## Mus musculus Cdc20 – Cell division cycle protein 20 homolog

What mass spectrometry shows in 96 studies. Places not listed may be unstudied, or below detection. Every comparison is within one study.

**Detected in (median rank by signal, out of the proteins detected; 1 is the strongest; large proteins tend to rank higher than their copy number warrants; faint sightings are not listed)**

- small cell lung cancer cells: #1100 of 5700 (1 study)
- E0771 cells: #1300 of 6000 (1 study)
- induced regulatory T cells: #1600 of 3800 (1 study)
- late 2-cell embryo: #2000 of 5200 (2 studies)
- Pfa1 cells: #2000 of 4100 (1 study)
- late 1-cell embryo: #2300 of 5200 (2 studies, 2100 to 2600)
- bone marrow inflammatory monocytes: #2900 of 6700 (1 study)
- BV-2 cells: #2800 of 6100 (2 studies, 1900 to 3700)
- mIMCD3 cells: #2900 of 5500 (1 study)
- round spermatids: #3400 of 7000 (1 study)
- embryonic stem cells: #3000 of 5200 (21 studies, middle half 2500 to 3200)
- retinal progenitor cells: #2900 of 4700 (1 study)
- immortalized bone marrow-derived macrophages: #3200 of 5700 (2 studies, 2200 to 4100)
- posterior presomitic mesoderm: #3600 of 7400 (1 study)
- MEF cells: #3100 of 5100 (1 study)
- anterior presomitic mesoderm: #3800 of 7500 (1 study)
- Th2 cells: #3600 of 7100 (1 study)
- somites: #3800 of 7500 (1 study)
- T-cell blasts: #2900 of 4100 (1 study)
- spermatogonia: #3800 of 7300 (1 study)
- embryo: #3300 of 5400 (2 studies, 3200 to 3300)
- CD8+ T cells: #3700 of 6900 (5 studies, 2900 to 4600)
- embryonic fibroblasts: #3700 of 6700 (8 studies, middle half 3200 to 4400)
- MH22a cells: #3700 of 6300 (1 study)
- gastruloids: #3400 of 5000 (1 study)
- MII oocytes: #3500 of 5200 (2 studies)
- pluripotent stem cells: #4000 of 7000 (1 study)
- NIH-3T3 cells: #3700 of 5700 (3 studies, 2300 to 4600)
- CD4+ T cells: #4000 of 6900 (2 studies, 3900 to 4200)
- head: #3800 of 5800 (1 study)
- J774A.1 cells: #3900 of 5900 (1 study)
- blood progenitor cells: #4600 of 8300 (1 study)
- spermatocytes: #4200 of 7000 (1 study)
- testis: #4800 of 8400 (1 study)
- MutuDC cells: #4200 of 6400 (1 study)
- cytotoxic T cells: #4300 of 6600 (5 studies, 3000 to 4500)
- B16-F10 cells: #4700 of 7400 (1 study)
- T cells: #4800 of 7400 (1 study)
- muscle stem cells: #4600 of 6900 (1 study)
- lymph node T cells: #4700 of 7000 (1 study)
- IMG microglial cells: #5300 of 8300 (1 study)
- bone marrow-derived macrophages: #5300 of 7800 (1 study)
- spinal cord stem cell cultures: #5300 of 7700 (1 study)

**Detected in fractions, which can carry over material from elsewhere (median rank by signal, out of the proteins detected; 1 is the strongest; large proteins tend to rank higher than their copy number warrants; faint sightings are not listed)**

- embryonic stem cells, mitotic chromosomes: #700 of 3100 (1 study)
- embryonic stem cells, nucleus: #1900 of 6700 (1 study)

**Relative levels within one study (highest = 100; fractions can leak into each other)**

- morula 100, blastocyst 98, 8-cell embryo 93, late 1-cell embryo 83, down to MII oocytes 33
- fractions of neural stem cells: nucleus 100, whole 72, cytosol 45

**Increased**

- anti-CD40 + IL-4 (40 h) vs naive [B cells purified from lymph nodes of adult C57BL/6 mice]: quantified only in CD40 + IL-4 (n=3)
- anti-IgM (40 h) vs naive [B cells purified from lymph nodes of adult C57BL/6 mice]: quantified only in IgM (n=3)
- anti-IgM + anti-CD40 (40 h) vs naive [B cells purified from lymph nodes of adult C57BL/6 mice]: quantified only in IgM + CD40 (n=3)
- anti-IgM + anti-CD40 + IL-4 (40 h) vs naive [B cells purified from lymph nodes of adult C57BL/6 mice]: quantified only in IgM + CD40 + IL-4 (n=3)
- anti-IgM + IL-4 (40 h) vs naive [B cells purified from lymph nodes of adult C57BL/6 mice]: quantified only in IgM + IL-4 (n=3)
- S phase vs late G1 phase [activated OT-1 CD8 T cells expanded in culture from mouse lymph nodes, fixed and sorted by cell cycle phase]: 3.5x (n=3)
- G2 and M phase vs late G1 phase [activated OT-1 CD8 T cells expanded in culture from mouse lymph nodes, fixed and sorted by cell cycle phase]: 6.9x (n=3)
- 6 h of epiblast-like cell induction vs untreated [mouse embryonic stem cells (E14TG2a) differentiated towards epiblast-like cells]: 2.4x (n=4)
- 24 h of epiblast-like cell induction vs untreated [mouse embryonic stem cells (E14TG2a) differentiated towards epiblast-like cells]: 3.7x (n=4)
- 48 h of epiblast-like cell induction vs untreated [mouse embryonic stem cells (E14TG2a) differentiated towards epiblast-like cells]: 2.4x (n=4)
- 72 h of epiblast-like cell induction vs untreated [mouse embryonic stem cells (E14TG2a) differentiated towards epiblast-like cells]: 2x (n=4)
- serum/LIF steady state vs 2iL ground state [mouse E14Tg2a embryonic stem cells]: 2x (n=3)
- epiblast-like stem cells (72 h) vs 2iL ground state [mouse E14Tg2a embryonic stem cells]: 1.6x (n=3)
- 2iL to serum/LIF for 1 day vs 2iL [mouse E14Tg2a embryonic stem cells]: 3.6x (n=3)
- S phase vs G1 phase [mouse E14 embryonic stem cells, fixed and sorted by cell cycle phase]: 4.3x (n=3)
- G2 and M phase vs G1 phase [mouse E14 embryonic stem cells, fixed and sorted by cell cycle phase]: 5.8x (n=3)
- epiblast-like cells (48 h differentiation) vs naive embryonic stem cells, both wild type [epiblast-like cells differentiated for 48 h from mouse J1 embryonic stem cells vs naive mouse J1 embryonic stem cells cultured in 2i/LIF]: 3.8x (n=3)
- 48 h vs 0 h [mouse embryonic stem cell-derived gastruloids]: 2x (n=3)
- LPS (24 h) vs untreated [immortalized mouse macrophages (wild type)]: 2.5x (n=3)
- LPS (6 h) vs untreated, in MARCKS knockout cells [immortalized mouse macrophages with CRISPR MARCKS knockout]: 2.8x (n=3)
- LPS (24 h) vs untreated, in MARCKS knockout cells [immortalized mouse macrophages with CRISPR MARCKS knockout]: 3.6x (n=3)
- ethanol vs untreated, in wild-type cells [mouse kidney medullary (KM) cells]: quantified only in WT EtOH (n=3)
- late 1-cell embryo vs MII oocyte [mouse oocytes and preimplantation embryos]: 2.5x (n=3)
- Slc6a6 (TauT) knockout vs wild type [Lin-negative leukemia stem cells sorted from spleens of leukemic mice]: 1.5x (n=5)
- low arginine vs normal arginine medium, both with DMSO [mouse MBEC4 brain microvascular endothelial cells]: 2x (n=3)
- low arginine vs normal arginine medium, both with GCN2iB [mouse MBEC4 brain microvascular endothelial cells]: 1.9x (n=3)
- osmotic stress (sucrose 450 mosm/L, 24 h) vs control medium, both mock transfected [mouse embryonic fibroblast (MEF) cells]: 1.8x (n=5)
- osmotic stress (sucrose 450 mosm/L, 24 h) vs control medium, both Bpgm knockdown [mouse embryonic fibroblast (MEF) cells]: 2.2x (n=5)
- tirapazamine-resistant subline (kept in 5 µM tirapazamine) vs parental line [mouse MH22a hepatoma cells]: 1.4x (n=3)
- G2 and M phase vs G1 phase [mouse NIH3T3 fibroblasts, fixed and sorted by cell cycle phase]: 14x (n=4)
- early pachytene vs zygotene spermatocytes [sorted male germ cells from mouse testis]: 1.6x (n=3)
- hypoxia vs normoxia, wild type [murine T cells]: 1.6x (n=4)
- proximal tubule megalin deletion vs Cre-negative control, before cardiac arrest and CPR [24 h urine collections from adult LRP2(fl/fl);apoE-Cre mice]: 6.8x (n=2)

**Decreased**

- TLR9 ligand added vs none, in wild-type B cells stimulated with anti-IgM and anti-CD40 [splenic CD23+ B cells from mice, purified and stimulated in vitro]: 1.5x (n=4)
- TLR9 ligand added vs none, in Rock1 knockout B cells stimulated with anti-IgM and anti-CD40 [splenic CD23+ B cells from mice, purified and stimulated in vitro]: 1.7x (n=4)
- midostaurin (100 nM, 24 h) vs untreated [subcellular fractions of mouse Ba/F3 cells expressing FLT3-ITD in the juxtamembrane domain]: 2.2x (n=3)
- 24 h starvation vs untreated [cultured Kras-driven mouse cancer cells (PMXS vector control line)]: 1.5x (n=3)
- cycloheximide vs none, during 4.5 h anti-CD3 restimulation, wild type [in vitro activated cytotoxic T lymphocytes from mouse, maintained in IL-2]: 2.6x (n=4)
- cycloheximide vs none, during 4.5 h anti-CD3 restimulation, Usp30 knockout [in vitro activated cytotoxic T lymphocytes from mouse, maintained in IL-2]: 1.8x (n=4)
- 200 nM halofuginone (5 h) vs untreated, in eIF2α S/S cells [mouse embryonic fibroblasts with wild-type eIF2α (S/S)]: 2.1x (n=2)
- 200 nM halofuginone (5 h) vs untreated, in eIF2α A/A cells [mouse embryonic fibroblasts with non-phosphorylatable eIF2α (S51A, A/A)]: 2.6x (n=2)
- 2i + LIF medium vs serum + LIF medium [chromatin purified by SPACE from 46C mouse embryonic stem cells]: 1.8x (n=2)
- hypoxia (2% O2, 7 days) vs normoxia (20% O2) [mouse E14 embryonic stem cells cultured without feeders]: 1.9x (n=2)
- mTOR inhibitor (48 h) vs untreated [mouse E14 embryonic stem cells]: 2.7x (n=3)
- 50 nM rapamycin (40 h) vs DMSO in Ctu1 knockout cells [mouse EPP2 pancreatic cancer cells with doxycycline-induced Cas9]: 1.5x (n=5)
- 50 nM rapamycin (40 h) vs DMSO in Elp3 knockout cells [mouse EPP2 pancreatic cancer cells with doxycycline-induced Cas9]: 1.8x (n=5)
- 72 h vs 0 h [mouse embryonic stem cell-derived gastruloids]: 1.6x (n=3)
- 96 h vs 0 h [mouse embryonic stem cell-derived gastruloids]: 1.6x (n=3)
- 120 h vs 0 h [mouse embryonic stem cell-derived gastruloids]: 1.9x (n=3)
- differentiated enterocyte-like state (Wnt inhibition with IWP-2) vs crypt-like state (Wnt stimulation with CHIR99021) [mini-gut organoids grown from mouse Lgr5+ intestinal stem cells in Matrigel]: quantified only in crypt-like (n=3)
- differentiated (Wnt inhibition, IWP-2) vs crypt-like (Wnt stimulation, CHIR99021) [mini-gut organoids grown in Matrigel from mouse Lgr5+ intestinal stem cells]: quantified only in Crypt-like (n=3)
- Mycobacterium tuberculosis infection (MOI 5, 24 h) vs uninfected [J774.2 mouse macrophage cells]: 3x (n=3)
- CpG vs mock [MutuDC dendritic cell line from mouse]: 3.8x (n=3)
- day 3 vs day 1 after plating, wild-type Erk1 [NIH3T3 mouse fibroblast stable clones expressing human Erk1]: 5.3x (n=3)
- day 3 vs day 1 after plating, Erk1 R84S [NIH3T3 mouse fibroblast stable clones expressing human Erk1]: 2.5x (n=3)
- day 3 vs day 1 after plating, Erk1 R84H [NIH3T3 mouse fibroblast stable clones expressing human Erk1]: 3.4x (n=3)
- IFN-γ activation vs resting [phagosomes isolated from RAW264.7 mouse macrophages]: 21x (n=3)
- LPS vs untreated, in ROSA control knockout cells [RAW264.7-Dox-Cas9 mouse macrophage cells with Cas9 induced by doxycycline]: 2.1x (n=3)
- round spermatids vs late diplotene spermatocytes [sorted male germ cells from mouse testis]: 3.4x (n=3)

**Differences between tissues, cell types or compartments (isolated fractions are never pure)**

- BFP-positive vs reporter-negative cells [FACS-sorted cells from mouse embryonic stem cell-derived gastruloids]: 2x higher (n=3)
- nucleus vs cytosol [mouse neural stem cells]: 2.2x higher (n=4)

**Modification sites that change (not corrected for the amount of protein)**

- S41 phosphorylation (Q9JJ66): full-length Fgfr2 overexpression vs GFP [mouse NMuMG mammary epithelial cells stably expressing the indicated construct]: quantified only in Fgfr2-FL (n=4)
- S86 phosphorylation (Q9JJ66): etoposide (0.5 µM, 4 h) vs untreated [mouse embryonic stem cells grown in SILAC medium]: 1.9x higher (n=2)
- S86 phosphorylation (Q9JJ66): day 3 vs day 1 after plating, wild-type Erk1 [mouse NIH3T3 cell clones stably expressing human Erk1]: 4.6x lower (n=3)
- T106 phosphorylation (Q9JJ66): EPO vs untreated, wild-type JAK2 [mouse Ba/F3 pro-B cells expressing JAK2]: 2.5x lower (n=4)
- T106 phosphorylation (Q9JJ66): HBSS starvation (1 h) vs fed DMEM, in ULK1-re-expressing cells [ULK1/ULK2 double knockout mouse embryonic fibroblasts]: 1.9x lower (n=5)
- T106 phosphorylation (Q9JJ66): full-length Fgfr2 overexpression vs GFP [mouse NMuMG mammary epithelial cells stably expressing the indicated construct]: 1.5x lower (n=4)
- T106 phosphorylation (Q9JJ66): Fgfr2 lacking exon 18 overexpression vs GFP [mouse NMuMG mammary epithelial cells stably expressing the indicated construct]: 1.8x lower (n=4)
- T55 phosphorylation (UID131395): 1 Gy X-rays vs unirradiated, 4 h after irradiation, in Xrcc5 (Ku80) knockout cells [Xrcc5 (Ku80) knockout mouse IB10 embryonic stem cells]: 2x higher (n=4)
- T70 phosphorylation (UID60684): 1 Gy X-rays vs unirradiated, 4 h after irradiation [mouse IB10 embryonic stem cells]: 1.8x higher (n=6)
- T70 phosphorylation (Q9JJ66): day 3 vs day 1 after plating, wild-type Erk1 [mouse NIH3T3 cell clones stably expressing human Erk1]: 4.5x lower (n=3)
- T70 phosphorylation (Q9JJ66): day 3 vs day 1 after plating, Erk1 R84H [mouse NIH3T3 cell clones stably expressing human Erk1]: 11x lower (n=3)
- T70 phosphorylation (Q9JJ66): day 3 vs day 1 after plating, Erk1 R84S [mouse NIH3T3 cell clones stably expressing human Erk1]: 2.9x lower (n=3)
- T70 phosphorylation (Q9JJ66): BVD-523 vs no inhibitor, Erk1 R84S, day 3 [mouse NIH3T3 cell clones stably expressing human Erk1]: 4.4x lower (n=3)